Malate dehydrogenase (GLYMA_11G043900), Glycine max [I1LH25]

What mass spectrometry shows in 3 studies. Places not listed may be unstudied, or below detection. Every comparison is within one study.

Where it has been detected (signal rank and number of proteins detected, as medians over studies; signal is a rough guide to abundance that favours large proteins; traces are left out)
radicle; rank 1100 of 3100 (1 study)
root; rank 1700 of 5500 (1 study)
leaf; rank 3800 of 7200 (1 study)